# Mus musculus Anks6, Ankyrin repeat and SAM domain-containing protein 6

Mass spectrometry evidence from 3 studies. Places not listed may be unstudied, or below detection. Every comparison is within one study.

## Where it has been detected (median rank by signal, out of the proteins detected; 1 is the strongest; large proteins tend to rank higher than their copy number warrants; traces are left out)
- kidney — #7300 of 11000 (1 study)

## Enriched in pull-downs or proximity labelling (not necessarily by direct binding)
- streptavidin pull-downs from biotin-labelled mouse IMCD3 cells; cilia-targeted BioID2 vs BioID2 alone, both wild type: quantified only in cilia-BioID2 WT (n=6, technical repeats)

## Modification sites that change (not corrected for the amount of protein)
- S732 phosphorylation (Q6GQX6): mouse 3T3-L1 adipocytes differentiated in culture; chronic insulin vs untreated, both insulin-stimulated: 1.5× higher (n=4)